Proteins captured by non-adenylatable K57A RNA ligase 1 from menadione-treated human HEK293 Rlig1-knockout cell lysate, compared with beads alone

RNA ligase 1 (Rlig1) must become adenylated at lysine 57 before it can join RNA ends, so the K57A variant is catalytically inactive. Cells lacking endogenous Rlig1 were treated with 40 µM menadione for 1 h, a redox-cycling quinone that produces reactive oxygen species. Their RNase-treated lysate was incubated with beads carrying recombinant Strep-tagged K57A-Rlig1, and the captured proteins were compared with those bound by empty beads.

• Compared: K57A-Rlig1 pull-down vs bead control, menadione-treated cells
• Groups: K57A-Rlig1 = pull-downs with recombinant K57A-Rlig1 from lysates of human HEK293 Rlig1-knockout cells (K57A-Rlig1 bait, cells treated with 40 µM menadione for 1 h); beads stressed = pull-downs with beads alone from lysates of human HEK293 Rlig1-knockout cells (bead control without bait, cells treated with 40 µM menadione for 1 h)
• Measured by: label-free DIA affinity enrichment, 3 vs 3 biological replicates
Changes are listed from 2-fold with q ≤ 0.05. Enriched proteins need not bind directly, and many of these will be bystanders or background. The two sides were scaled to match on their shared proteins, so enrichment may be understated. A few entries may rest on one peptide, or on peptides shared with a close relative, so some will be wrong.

Of 2742 proteins compared, 409 were enriched.

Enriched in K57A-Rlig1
H2AC20/H2AC18 (Histone H2A type 2-C): 440-fold; BASP1 (Brain acid soluble protein 1): 360-fold; SRRM1 (Serine/arginine repetitive matrix protein 1): 320-fold; PAK2 (Serine/threonine-protein kinase PAK 2): 190-fold; GPBP1L1 (Vasculin-like protein 1): 75-fold; PHF10 (PHD finger protein 10): 64-fold; THAP12 (52 kDa repressor of the inhibitor of the protein kinase): 59-fold; SKI (Ski oncogene): 59-fold; PDIA4 (Protein disulfide-isomerase A4): 55-fold; PUS7L (Pseudouridylate synthase PUS7L): 48-fold; FN3KRP (Ketosamine-3-kinase): 37-fold; SURF6 (Surfeit locus protein 6): 35-fold; HMGB3 (High mobility group protein B3): 34-fold; IDI1 (Isopentenyl-diphosphate Delta-isomerase 1): 20-fold.
SDF2 (Stromal cell-derived factor 2): 17-fold; DNAJB11 (DnaJ homolog subfamily B member 11): 16-fold; LYAR (Cell growth-regulating nucleolar protein): 16-fold; MRPL16 (Large ribosomal subunit protein uL16m): 15-fold; FXR1 (RNA-binding protein FXR1): 15-fold; NIP7 (60S ribosome subunit biogenesis protein NIP7 homolog): 11-fold; SDF2L1 (Stromal cell-derived factor 2-like protein 1): 11-fold; BRIX1 (Ribosome biogenesis protein BRX1 homolog): 9.8-fold; SURF2 (Surfeit locus protein 2): 8.8-fold; RSL1D1 (Ribosomal L1 domain-containing protein 1): 8.5-fold; FMR1 (Fragile X messenger ribonucleoprotein 1): 8.2-fold; SRSF3 (Serine/arginine-rich splicing factor 3): 8.1-fold; PLPBP (Pyridoxal phosphate homeostasis protein): 8.1-fold; TTC4 (Tetratricopeptide repeat protein 4): 8.1-fold.
RPL22 (Large ribosomal subunit protein eL22): 7.8-fold; ACIN1 (Apoptotic chromatin condensation inducer in the nucleus): 7.8-fold; RBM34 (RNA-binding protein 34): 7.8-fold; PPP5C (Serine/threonine-protein phosphatase 5): 7.7-fold; NOTCH2 (Neurogenic locus notch homolog protein 2): 7.5-fold; RRP1B (Ribosomal RNA processing protein 1 homolog B): 7.4-fold; RRP15 (RRP15-like protein): 7.3-fold; PSIP1 (PC4 and SFRS1-interacting protein): 7.2-fold; BRD2 (Bromodomain-containing protein 2): 7.1-fold; ILKAP (Integrin-linked kinase-associated serine/threonine phosphatase 2C): 7-fold; COX6A1 (Cytochrome c oxidase subunit 6A1, mitochondrial): 6.9-fold; SNU13 (NHP2-like protein 1): 6.8-fold; VBP1 (Prefoldin subunit 3): 6.7-fold; FAU (Ubiquitin-like FUBI-ribosomal protein eS30 fusion protein): 6.6-fold.
NPM1 (Nucleophosmin): 6.5-fold; EBNA1BP2 (Probable rRNA-processing protein EBP2): 6.4-fold; DDX46 (Probable ATP-dependent RNA helicase DDX46): 6.4-fold; GORASP2 (Golgi reassembly-stacking protein 2): 6.3-fold; CHLSN (Protein cholesin): 6.2-fold; ZNF277 (Zinc finger protein 277): 6.2-fold; MRPS18B (Small ribosomal subunit protein mS40): 6.2-fold; NOP16 (Nucleolar protein 16): 6-fold; KCTD2 (BTB/POZ domain-containing protein KCTD2): 5.9-fold; YTHDC2 (3'-5' RNA helicase YTHDC2): 5.7-fold; ADAT2 (tRNA-specific adenosine deaminase 2): 5.7-fold; MAPK14 (Mitogen-activated protein kinase 14): 5.7-fold; MMTAG2 (Multiple myeloma tumor-associated protein 2): 5.6-fold; TRUB1 (Pseudouridylate synthase TRUB1): 5.5-fold.
MRTO4 (mRNA turnover protein 4 homolog): 5.5-fold; MRPS6 (Small ribosomal subunit protein bS6m): 5.5-fold; CASK (Peripheral plasma membrane protein CASK): 5.4-fold; TSEN34 (tRNA-splicing endonuclease subunit Sen34): 5.4-fold; USP11 (Ubiquitin carboxyl-terminal hydrolase 11): 5.3-fold; RPL30 (Large ribosomal subunit protein eL30): 5.3-fold; SRPK1 (SRSF protein kinase 1): 5.3-fold; MRPL40 (Large ribosomal subunit protein mL40): 5.2-fold; PRP4K (Serine/threonine-protein kinase PRP4 homolog): 5.2-fold; DEK (Protein DEK): 5.2-fold; ZC3HAV1 (Zinc finger CCCH-type antiviral protein 1): 5.1-fold; L1RE1 (LINE-1 retrotransposable element ORF1 protein): 5.1-fold; AKR1B1 (Aldo-keto reductase family 1 member B1): 5.1-fold; FXR2 (RNA-binding protein FXR2): 5.1-fold.
SRPK2 (SRSF protein kinase 2): 5.1-fold; LUC7L2 (Putative RNA-binding protein Luc7-like 2): 5-fold; BPNT1 (3'(2'),5'-bisphosphate nucleotidase 1): 5-fold; LUC7L (Putative RNA-binding protein Luc7-like 1): 5-fold; RPL34 (Large ribosomal subunit protein eL34): 5-fold; IDH3G (Isocitrate dehydrogenase [NAD] subunit gamma, mitochondrial): 4.9-fold; NOP2 (28S rRNA (cytosine(4447)-C(5))-methyltransferase): 4.9-fold; NPM3 (Nucleoplasmin-3): 4.9-fold; RCN2 (Reticulocalbin-2): 4.9-fold; BOP1 (Ribosome biogenesis protein BOP1): 4.8-fold; DDX50 (ATP-dependent RNA helicase DDX50): 4.8-fold; ARL6IP4 (ADP-ribosylation factor-like protein 6-interacting protein 4): 4.8-fold; LRRC47 (Leucine-rich repeat-containing protein 47): 4.8-fold; RPL15 (Large ribosomal subunit protein eL15): 4.8-fold.
MAPK3 (Mitogen-activated protein kinase 3): 4.8-fold; LSM14B (Protein LSM14 homolog B): 4.7-fold; TRAF3IP1 (TRAF3-interacting protein 1): 4.6-fold; GTF2F2 (General transcription factor IIF subunit 2): 4.6-fold; KATNA1/KATNAL1 (Katanin p60 ATPase-containing subunit A1): 4.6-fold; SRSF2 (Serine/arginine-rich splicing factor 2): 4.6-fold; HBS1L (HBS1-like protein): 4.6-fold; TMA16 (Translation machinery-associated protein 16): 4.5-fold; DRG1 (Developmentally-regulated GTP-binding protein 1): 4.5-fold; RCC2 (Protein RCC2): 4.5-fold; NAA10 (N-alpha-acetyltransferase 10): 4.4-fold; MRPS17 (Small ribosomal subunit protein uS17m): 4.4-fold; MTFMT (Methionyl-tRNA formyltransferase, mitochondrial): 4.4-fold; RBM39 (RNA-binding protein 39): 4.3-fold.
DNPH1 (5-hydroxymethyl-dUMP N-hydrolase): 4.3-fold; RPL36 (Large ribosomal subunit protein eL36): 4.3-fold; PWP1 (Periodic tryptophan protein 1 homolog): 4.2-fold; LSG1 (Large subunit GTPase 1 homolog): 4.2-fold; SRSF1 (Serine/arginine-rich splicing factor 1): 4.2-fold; TARS1 (Threonine--tRNA ligase 1, cytoplasmic): 4.2-fold; ZC3H8 (Zinc finger CCCH domain-containing protein 8): 4.2-fold; WDR55 (WD repeat-containing protein 55): 4.2-fold; PRDX4 (Peroxiredoxin-4): 4.1-fold; STEEP1 (STING ER exit protein): 4.1-fold; CKB (Creatine kinase B-type): 4.1-fold; CDKN2C (Cyclin-dependent kinase 4 inhibitor C): 4.1-fold; DDX21 (Nucleolar RNA helicase 2): 4.1-fold; RPS17 (Small ribosomal subunit protein eS17): 4.1-fold.
RPL37A (Large ribosomal subunit protein eL43): 4.1-fold; PURA (Transcriptional activator protein Pur-alpha): 4.1-fold; PNMA2 (Paraneoplastic antigen Ma2): 4-fold; RPL27 (Large ribosomal subunit protein eL27): 4-fold; FBXW5 (F-box/WD repeat-containing protein 5): 4-fold; GTF2F1 (General transcription factor IIF subunit 1): 4-fold; PPP2CB (Serine/threonine-protein phosphatase 2A catalytic subunit beta isoform): 4-fold; YLPM1 (YLP motif-containing protein 1): 3.9-fold; ZNF593 (Zinc finger protein 593): 3.9-fold; RPL5 (Large ribosomal subunit protein uL18): 3.8-fold; MAGOHB (Protein mago nashi homolog 2): 3.8-fold; MEPCE (7SK snRNA methylphosphate capping enzyme): 3.8-fold; LGMN (Legumain): 3.8-fold; CKMT1A (Creatine kinase U-type, mitochondrial): 3.7-fold.
MGST3 (Glutathione S-transferase 3, mitochondrial): 3.7-fold; SRSF6 (Serine/arginine-rich splicing factor 6): 3.7-fold; LAMTOR2 (Ragulator complex protein LAMTOR2): 3.7-fold; MRPS22 (Small ribosomal subunit protein mS22): 3.7-fold; STRBP (Spermatid perinuclear RNA-binding protein): 3.7-fold; PA2G4 (Proliferation-associated protein 2G4): 3.6-fold; SAP30 (Histone deacetylase complex subunit SAP30): 3.6-fold; FTO (Alpha-ketoglutarate-dependent dioxygenase FTO): 3.6-fold; GLOD4 (Glyoxalase domain-containing protein 4): 3.6-fold; RPL10A (Large ribosomal subunit protein uL1): 3.6-fold; RPL19 (Large ribosomal subunit protein eL19): 3.5-fold; RBM4 (RNA-binding protein 4): 3.5-fold; DCAF11 (DDB1- and CUL4-associated factor 11): 3.5-fold; NSUN2 (RNA cytosine C(5)-methyltransferase NSUN2): 3.5-fold.
RPL4 (Large ribosomal subunit protein uL4): 3.5-fold; HMGB1 (High mobility group protein B1): 3.5-fold; CMSS1 (Protein CMSS1): 3.5-fold; RPS13 (Small ribosomal subunit protein uS15): 3.5-fold; HNRNPDL (Heterogeneous nuclear ribonucleoprotein D-like): 3.5-fold; MRPL48 (Large ribosomal subunit protein mL48): 3.5-fold; KCTD5 (BTB/POZ domain-containing protein KCTD5): 3.5-fold; ASF1A (Histone chaperone ASF1A): 3.5-fold; ZC3H15 (Zinc finger CCCH domain-containing protein 15): 3.5-fold; RPP25L (Ribonuclease P protein subunit p25-like protein): 3.4-fold; RPS24 (Small ribosomal subunit protein eS24): 3.4-fold; G6PD (Glucose-6-phosphate 1-dehydrogenase): 3.4-fold; EIF1AX (Eukaryotic translation initiation factor 1A, X-chromosomal): 3.4-fold; ZC3H4 (Zinc finger CCCH domain-containing protein 4): 3.4-fold.
PPP3CA (Protein phosphatase 3 catalytic subunit alpha): 3.4-fold; QTRT2 (Queuine tRNA-ribosyltransferase accessory subunit 2): 3.4-fold; IGF2BP1 (Insulin-like growth factor 2 mRNA-binding protein 1): 3.4-fold; ATPAF1 (ATP synthase mitochondrial F1 complex assembly factor 1): 3.4-fold; DDX18 (ATP-dependent RNA helicase DDX18): 3.4-fold; LARP7 (La-related protein 7): 3.3-fold; PURB (Transcriptional regulator protein Pur-beta): 3.3-fold; PUS1 (Pseudouridylate synthase 1 homolog): 3.3-fold; THYN1 (Thymocyte nuclear protein 1): 3.3-fold; NAA25 (N-alpha-acetyltransferase 25, NatB auxiliary subunit): 3.3-fold; MRPS25 (Small ribosomal subunit protein mS25): 3.3-fold; PIK3R4 (Phosphoinositide 3-kinase regulatory subunit 4): 3.2-fold; PHF6 (PHD finger protein 6): 3.2-fold; MRPS34 (Small ribosomal subunit protein mS34): 3.2-fold.
RPL7A (Large ribosomal subunit protein eL8): 3.2-fold; WDFY1 (WD repeat and FYVE domain-containing protein 1): 3.2-fold; WDR18 (WD repeat-containing protein 18): 3.2-fold; CIRBP (Cold-inducible RNA-binding protein): 3.2-fold; C11orf98 (Uncharacterized protein C11orf98): 3.1-fold; RNPS1 (RNA-binding protein with serine-rich domain 1): 3.1-fold; SRSF5 (Serine/arginine-rich splicing factor 5): 3.1-fold; RPS3A (Small ribosomal subunit protein eS1): 3.1-fold; RPL8 (Large ribosomal subunit protein uL2): 3.1-fold; FBXO3 (F-box only protein 3): 3.1-fold; GAR1 (H/ACA ribonucleoprotein complex subunit 1): 3.1-fold; DHX30 (ATP-dependent RNA helicase DHX30): 3-fold; RPL7 (Large ribosomal subunit protein uL30): 3-fold; NUDT11 (Diphosphoinositol polyphosphate phosphohydrolase 3-beta): 3-fold.
MRPL32 (Large ribosomal subunit protein bL32m): 3-fold; UHRF1 (E3 ubiquitin-protein ligase UHRF1): 3-fold; DDX27 (Probable ATP-dependent RNA helicase DDX27): 3-fold; LUC7L3 (Luc7-like protein 3): 3-fold; CDK4 (Cyclin-dependent kinase 4): 3-fold; SOAT1 (Sterol O-acyltransferase 1): 3-fold; TCERG1 (Transcription elongation regulator 1): 3-fold; NUBP1 (Cytosolic Fe-S cluster assembly factor NUBP1): 3-fold; PBK (Lymphokine-activated killer T-cell-originated protein kinase): 3-fold; IGF2BP3 (Insulin-like growth factor 2 mRNA-binding protein 3): 3-fold; GNA13 (Guanine nucleotide-binding protein subunit alpha-13): 3-fold; TXNDC5 (Thioredoxin domain-containing protein 5): 3-fold; H1-10 (Histone H1.10): 3-fold; RPL3 (Large ribosomal subunit protein uL3): 2.9-fold.
MRPS26 (Small ribosomal subunit protein mS26): 2.9-fold; RPL6 (Large ribosomal subunit protein eL6): 2.9-fold; BTF3 (Transcription factor BTF3): 2.9-fold; GTPBP1 (GTP-binding protein 1): 2.9-fold; TCEA1 (Transcription elongation factor A protein 1): 2.9-fold; TOP1 (DNA topoisomerase 1): 2.9-fold; PPAN (Suppressor of SWI4 1 homolog): 2.9-fold; EIF2S2 (Eukaryotic translation initiation factor 2 subunit 2): 2.9-fold; GRWD1 (Glutamate-rich WD repeat-containing protein 1): 2.9-fold; ZNHIT3 (Zinc finger HIT domain-containing protein 3): 2.8-fold; NXF1 (Nuclear RNA export factor 1): 2.8-fold; DHX8 (ATP-dependent RNA helicase DHX8): 2.8-fold; CS (Citrate synthase, mitochondrial): 2.8-fold; SART1 (U4/U6.U5 tri-snRNP-associated protein 1): 2.8-fold.
U2AF1 (Splicing factor U2AF 35 kDa subunit): 2.8-fold; RPS8 (Small ribosomal subunit protein eS8): 2.8-fold; RNF113A (E3 ubiquitin-protein ligase RNF113A): 2.8-fold; RFC4 (Replication factor C subunit 4): 2.8-fold; RPL14 (Large ribosomal subunit protein eL14): 2.8-fold; NMD3 (60S ribosomal export protein NMD3): 2.7-fold; TSEN54 (tRNA-splicing endonuclease subunit Sen54): 2.7-fold; RBPJ (Recombining binding protein suppressor of hairless): 2.7-fold; MRPS16 (Small ribosomal subunit protein bS16m): 2.7-fold; ILF3 (Interleukin enhancer-binding factor 3): 2.7-fold; CDK5 (Cyclin-dependent kinase 5): 2.7-fold; DDX19A/DDX19B (ATP-dependent RNA helicase DDX19A): 2.7-fold; OBSL1 (Obscurin-like protein 1): 2.7-fold; DHX57 (Putative ATP-dependent RNA helicase DHX57): 2.7-fold.
KCTD17 (BTB/POZ domain-containing protein KCTD17): 2.7-fold; NOP56 (Nucleolar protein 56): 2.7-fold; STAU1 (Double-stranded RNA-binding protein Staufen homolog 1): 2.7-fold; RIOX2 (Ribosomal oxygenase 2): 2.7-fold; ZFR (Zinc finger RNA-binding protein): 2.7-fold; TRMT1 (tRNA (guanine(26)-N(2))-dimethyltransferase): 2.7-fold; WDR33 (pre-mRNA 3' end processing protein WDR33): 2.7-fold; PPP1R10 (Serine/threonine-protein phosphatase 1 regulatory subunit 10): 2.7-fold; NOA1 (Nitric oxide-associated protein 1): 2.7-fold; RBM3 (RNA-binding protein 3): 2.6-fold; RPF2 (Ribosome production factor 2 homolog): 2.6-fold; GNL3 (Guanine nucleotide-binding protein-like 3): 2.6-fold; HP1BP3 (Heterochromatin protein 1-binding protein 3): 2.6-fold; RPL35A (Large ribosomal subunit protein eL33): 2.6-fold.
MAPK1 (Mitogen-activated protein kinase 1): 2.6-fold; SFSWAP (Splicing factor, suppressor of white-apricot homolog): 2.6-fold; SERPINH1 (Serpin H1): 2.6-fold; SRSF11 (Serine/arginine-rich splicing factor 11): 2.6-fold; MRPS18C (Small ribosomal subunit protein bS18m): 2.5-fold; MOV10 (Helicase MOV-10): 2.5-fold; HNRNPA3 (Heterogeneous nuclear ribonucleoprotein A3): 2.5-fold; RPS26/RPS26P11 (Small ribosomal subunit protein eS26): 2.5-fold; MRPL53 (Large ribosomal subunit protein mL53): 2.5-fold; WDR26 (WD repeat-containing protein 26): 2.5-fold; NCL (Nucleolin): 2.5-fold; FSTL1 (Follistatin-related protein 1): 2.5-fold; ILF2 (Interleukin enhancer-binding factor 2): 2.5-fold; RPL18A (Large ribosomal subunit protein eL20): 2.5-fold.
CRBN (Protein cereblon): 2.5-fold; CDC37 (Hsp90 co-chaperone Cdc37): 2.5-fold; POP1 (Ribonucleases P/MRP protein subunit POP1): 2.5-fold; KPNA6 (Importin subunit alpha-7): 2.5-fold; RPL29 (Large ribosomal subunit protein eL29): 2.5-fold; WDR6 (tRNA (34-2'-O)-methyltransferase regulator WDR6): 2.5-fold; BUD31 (Protein BUD31 homolog): 2.5-fold; CAPN2 (Calpain-2 catalytic subunit): 2.5-fold; PGP (Glycerol-3-phosphate phosphatase): 2.5-fold; SUB1 (Activated RNA polymerase II transcriptional coactivator p15): 2.4-fold; EIF5B (Eukaryotic translation initiation factor 5B): 2.4-fold; RPS23 (Small ribosomal subunit protein uS12): 2.4-fold; ZRANB2 (Zinc finger Ran-binding domain-containing protein 2): 2.4-fold; METAP1 (Methionine aminopeptidase 1): 2.4-fold.
EIF2B1 (Translation initiation factor eIF2B subunit alpha): 2.4-fold; CCDC86 (Coiled-coil domain-containing protein 86): 2.4-fold; RPL27A (Large ribosomal subunit protein uL15): 2.4-fold; ADSS2 (Adenylosuccinate synthetase isozyme 2): 2.4-fold; MRPS31 (Small ribosomal subunit protein mS31): 2.4-fold; ABCF1 (ATP-binding cassette sub-family F member 1): 2.4-fold; SLK (STE20-like serine/threonine-protein kinase): 2.4-fold; MAZ (Myc-associated zinc finger protein): 2.4-fold; RPL24 (Large ribosomal subunit protein eL24): 2.4-fold; CYP51A1 (Lanosterol 14-alpha demethylase): 2.4-fold; HNRNPM (Heterogeneous nuclear ribonucleoprotein M): 2.4-fold; MYBBP1A (Myb-binding protein 1A): 2.4-fold; PDCL (Phosducin-like protein): 2.4-fold; U2AF2 (Splicing factor U2AF 65 kDa subunit): 2.4-fold.
PPP2R2A (Serine/threonine-protein phosphatase 2A 55 kDa regulatory subunit B alpha isoform): 2.4-fold; ERH (Enhancer of rudimentary homolog): 2.3-fold; RPL35 (Large ribosomal subunit protein uL29): 2.3-fold; EXOSC3 (Exosome complex component RRP40): 2.3-fold; NME2 (Nucleoside diphosphate kinase B): 2.3-fold; MCM3 (DNA replication licensing factor MCM3): 2.3-fold; FRG1 (Protein FRG1): 2.3-fold; FAM32A (Protein FAM32A): 2.3-fold; VPS4B (Vacuolar protein sorting-associated protein 4B): 2.3-fold; TRMT1L (tRNA (guanine(27)-N(2))-dimethyltransferase): 2.3-fold; HSPBP1 (Hsp70-binding protein 1): 2.3-fold; TRIP6 (Thyroid receptor-interacting protein 6): 2.3-fold; TRMT61A (tRNA (adenine(58)-N(1))-methyltransferase catalytic subunit TRMT61A): 2.3-fold; NKRF (NF-kappa-B-repressing factor): 2.3-fold.
FIP1L1 (Pre-mRNA 3'-end-processing factor FIP1): 2.3-fold; RPS9 (Small ribosomal subunit protein uS4): 2.3-fold; MTHFD1L (Monofunctional C1-tetrahydrofolate synthase, mitochondrial): 2.3-fold; CMTR1 (Cap-specific mRNA (nucleoside-2'-O-)-methyltransferase 1): 2.3-fold; CBX3 (Chromobox protein homolog 3): 2.3-fold; MRM3 (rRNA methyltransferase 3, mitochondrial): 2.3-fold; SMN1 (Survival motor neuron protein): 2.2-fold; DDX1 (ATP-dependent RNA helicase DDX1): 2.2-fold; DDX47 (Probable ATP-dependent RNA helicase DDX47): 2.2-fold; RPL18 (Large ribosomal subunit protein eL18): 2.2-fold; PTGES3 (Prostaglandin E synthase 3): 2.2-fold; HPRT1 (Hypoxanthine-guanine phosphoribosyltransferase): 2.2-fold; UCHL1 (Ubiquitin carboxyl-terminal hydrolase isozyme L1): 2.2-fold; ALKBH5 (RNA demethylase ALKBH5): 2.2-fold.
CCDC124 (Coiled-coil domain-containing protein 124): 2.2-fold; EIF6 (Eukaryotic translation initiation factor 6): 2.2-fold; EIF5A (Eukaryotic translation initiation factor 5A-1): 2.2-fold; GLRX3 (Glutaredoxin-3): 2.2-fold; POLDIP2 (Polymerase delta-interacting protein 2): 2.2-fold; FNTA (Protein farnesyltransferase/geranylgeranyltransferase type-1 subunit alpha): 2.2-fold; RPS6 (Small ribosomal subunit protein eS6): 2.2-fold; NOB1 (RNA-binding protein NOB1): 2.2-fold; FBL (rRNA 2'-O-methyltransferase fibrillarin): 2.2-fold; HNRNPUL1 (Heterogeneous nuclear ribonucleoprotein U-like protein 1): 2.2-fold; NPTN (Neuroplastin): 2.2-fold; NOP10 (H/ACA ribonucleoprotein complex subunit 3): 2.2-fold; RBM8A (RNA-binding protein 8A): 2.2-fold; MRPS33 (Small ribosomal subunit protein mS33): 2.1-fold.
APIP (Methylthioribulose-1-phosphate dehydratase): 2.1-fold; DHRS2 (Dehydrogenase/reductase SDR family member 2, mitochondrial): 2.1-fold; VEZF1 (Vascular endothelial zinc finger 1): 2.1-fold; RPL17 (Large ribosomal subunit protein uL22): 2.1-fold; TMX3 (Protein disulfide-isomerase TMX3): 2.1-fold; RPLP0 (Large ribosomal subunit protein uL10): 2.1-fold; TIMM10 (Mitochondrial import inner membrane translocase subunit Tim10): 2.1-fold; DNAJA1 (DnaJ homolog subfamily A member 1): 2.1-fold; IDH2 (Isocitrate dehydrogenase [NADP], mitochondrial): 2.1-fold; EIF2S1 (Eukaryotic translation initiation factor 2 subunit 1): 2.1-fold; UCK2 (Uridine-cytidine kinase 2): 2.1-fold; BOLA2 (BolA-like protein 2): 2.1-fold; STAU2 (Double-stranded RNA-binding protein Staufen homolog 2): 2.1-fold; RPS14 (Small ribosomal subunit protein uS11): 2.1-fold.
DNAJA2 (DnaJ homolog subfamily A member 2): 2.1-fold; NUDC (Nuclear migration protein nudC): 2.1-fold; RTCA (RNA 3'-terminal phosphate cyclase): 2.1-fold; PRDX5 (Peroxiredoxin-5, mitochondrial): 2.1-fold; PARP2 (Poly [ADP-ribose] polymerase 2): 2.1-fold; YBX1 (Y-box-binding protein 1): 2.1-fold; EIF4A3 (Eukaryotic initiation factor 4A-III): 2-fold; RPP30 (Ribonuclease P protein subunit p30): 2-fold; TXNDC12 (Thioredoxin domain-containing protein 12): 2-fold; CUSTOS (Protein CUSTOS): 2-fold; FAM98B (Protein FAM98B): 2-fold; POLR1F (DNA-directed RNA polymerase I subunit RPA43): 2-fold; RPS11 (Small ribosomal subunit protein uS17): 2-fold; EIF2S3 (Eukaryotic translation initiation factor 2 subunit 3): 2-fold.

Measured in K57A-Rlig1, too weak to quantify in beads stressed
ALKBH8 (tRNA (carboxymethyluridine(34)-5-O)-methyltransferase ALKBH8): 3/3 replicates; YY1AP1 (YY1-associated protein 1): 3/3 replicates; NKAP (NF-kappa-B-activating protein): 3/3 replicates; UTP25 (U3 small nucleolar RNA-associated protein 25 homolog): 3/3 replicates; CACTIN (Splicing factor Cactin): 3/3 replicates; POMP (Proteasome maturation protein): 3/3 replicates; RNF41 (E3 ubiquitin-protein ligase NRDP1): 3/3 replicates; ARL3 (ADP-ribosylation factor-like protein 3): 3/3 replicates; SRSF9 (Serine/arginine-rich splicing factor 9): 3/3 replicates; FBXO45 (F-box/SPRY domain-containing protein 1): 3/3 replicates; HMBS (Porphobilinogen deaminase): 3/3 replicates; ANKZF1 (tRNA endonuclease ANKZF1): 3/3 replicates; FTSJ3 (pre-rRNA 2'-O-ribose RNA methyltransferase FTSJ3): 3/3 replicates; TRA2A (Transformer-2 protein homolog alpha): 3/3 replicates; KRI1 (Protein KRI1 homolog): 3/3 replicates; ARRDC1 (Arrestin domain-containing protein 1): 3/3 replicates; DNAJC3 (DnaJ homolog subfamily C member 3): 3/3 replicates; RWDD4 (RWD domain-containing protein 4): 3/3 replicates; SNRNP27 (U4/U6.U5 small nuclear ribonucleoprotein 27 kDa protein): 3/3 replicates; SLC35A4 (SLC35A4 upstream open reading frame protein): 3/3 replicates; ZPR1 (Zinc finger protein ZPR1): 3/3 replicates; NAA30 (N-alpha-acetyltransferase 30): 3/3 replicates; HABP4 (Intracellular hyaluronan-binding protein 4): 3/3 replicates; DCLK1 (Serine/threonine-protein kinase DCLK1): 3/3 replicates; SRSF4 (Serine/arginine-rich splicing factor 4): 3/3 replicates; ADI1 (Acireductone dioxygenase): 3/3 replicates; MTIF2 (Translation initiation factor IF-2, mitochondrial): 3/3 replicates; LACTB2 (Endoribonuclease LACTB2): 3/3 replicates; ADAT1 (tRNA-specific adenosine deaminase 1): 3/3 replicates.
QRSL1 (Glutamyl-tRNA(Gln) amidotransferase subunit A, mitochondrial): 3/3 replicates; ZNRF2 (E3 ubiquitin-protein ligase ZNRF2): 3/3 replicates; GCLM (Glutamate--cysteine ligase regulatory subunit): 3/3 replicates; IFT52 (Intraflagellar transport protein 52 homolog): 3/3 replicates; SEC24A (Protein transport protein Sec24A): 3/3 replicates; HIBCH (3-hydroxyisobutyryl-CoA hydrolase, mitochondrial): 3/3 replicates; SRFBP1 (Serum response factor-binding protein 1): 3/3 replicates; PHPT1 (14 kDa phosphohistidine phosphatase): 3/3 replicates; EN2 (Homeobox protein engrailed-2): 3/3 replicates; SAP30BP (SAP30-binding protein): 3/3 replicates; METTL17 (Ribosome assembly protein METTL17, mitochondrial): 3/3 replicates; AKAP17A (A-kinase anchor protein 17A): 3/3 replicates; PRPF38A (Pre-mRNA-splicing factor 38A): 3/3 replicates; TRIM5 (Tripartite motif-containing protein 5): 3/3 replicates; SMS (Spermine synthase): 3/3 replicates; ASF1B (Histone chaperone ASF1B): 3/3 replicates; MPHOSPH10 (U3 small nucleolar ribonucleoprotein protein MPP10): 3/3 replicates; UTP23 (rRNA-processing protein UTP23 homolog): 3/3 replicates; IMPDH1 (Inosine-5'-monophosphate dehydrogenase 1): 3/3 replicates; USP16 (Ubiquitin carboxyl-terminal hydrolase 16): 3/3 replicates; GSK3A (Glycogen synthase kinase-3 alpha): 3/3 replicates; UTP18 (U3 small nucleolar RNA-associated protein 18 homolog): 3/3 replicates; MRPS21 (Small ribosomal subunit protein bS21m): 3/3 replicates; NFIB (Nuclear factor 1 B-type): 3/3 replicates; GOLPH3 (Golgi phosphoprotein 3): 3/3 replicates; UTP3 (Something about silencing protein 10): 3/3 replicates; NFIX (Nuclear factor 1 X-type): 3/3 replicates; PHF8 (Histone lysine demethylase PHF8): 3/3 replicates; MIB1 (E3 ubiquitin-protein ligase MIB1): 3/3 replicates.
SSU72 (RNA polymerase II subunit A C-terminal domain phosphatase SSU72): 3/3 replicates.

Alongside ribosome biogenesis factors (SURF6, SURF2, NIP7, BRIX1, RSL1D1, LSG1), several ER folding proteins are enriched, namely PDIA4, SDF2, SDF2L1 and DNAJB11. These may reflect sticky or indirect binders rather than functional partners. The tRNA modifier ALKBH8 and the tRNA endonuclease ANKZF1 are detected with the K57A bait but not with beads alone.